Proximity labelling (BioID) partners of p100-AmotL2 in mouse MS1 endothelial cells

Angiomotin-like protein 2 (AmotL2) is a scaffold protein at endothelial cell–cell junctions that links VE-cadherin to actin filaments and, through them, to the nuclear envelope. Here, human p100-AmotL2 was fused to the E. coli biotin ligase BirA and stably expressed in the mouse endothelial cell line MS1. Cells given biotin for 16 hours had their biotinylated, that is nearby, proteins captured on streptavidin beads under denaturing conditions. These captures were compared with those from cells carrying an empty vector and given the same biotin treatment.

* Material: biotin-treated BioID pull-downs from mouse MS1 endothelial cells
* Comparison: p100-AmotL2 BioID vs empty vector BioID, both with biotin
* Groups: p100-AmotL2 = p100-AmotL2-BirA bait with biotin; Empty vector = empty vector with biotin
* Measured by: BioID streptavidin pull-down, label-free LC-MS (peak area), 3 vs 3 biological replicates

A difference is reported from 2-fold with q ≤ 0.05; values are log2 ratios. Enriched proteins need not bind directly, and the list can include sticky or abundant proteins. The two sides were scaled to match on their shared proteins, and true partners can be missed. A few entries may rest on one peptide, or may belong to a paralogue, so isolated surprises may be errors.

Of 165 proteins compared, 9 were enriched.

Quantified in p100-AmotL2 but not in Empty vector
* Amotl2 – Angiomotin-like protein 2 [Q8K371] [3/3 replicates]
* Tjp1 – Tight junction protein 1 [P39447] [3/3 replicates]
* Afdn – Afadin [Q9QZQ1] [3/3 replicates]
* Jcad – Junctional cadherin 5-associated protein [Q5DTX6] [3/3 replicates]
* Actr2 – Actin-related protein 2 [P61161] [3/3 replicates]
* Psma7 – Proteasome subunit alpha type-7 [Q9Z2U0] [3/3 replicates]
* Rps27l – Small ribosomal subunit protein eS27-like [Q6ZWY3] [3/3 replicates]
* Prep – Prolyl endopeptidase [Q9QUR6] [3/3 replicates]
* Cct3 – T-complex protein 1 subunit gamma [P80318] [3/3 replicates]

Besides the AmotL2 bait itself, the proteins found only with the bait include the junctional proteins ZO-1 (Tjp1), afadin and junctional cadherin 5-associated protein (JCAD), which fits AmotL2's place at endothelial cell–cell contacts. Arp2 (Actr2), part of the complex that builds branched actin, is also among them. Proteasome, ribosomal and chaperonin proteins were likewise found only with the bait, so some of these may reflect higher overall recovery in bait samples rather than true proximity.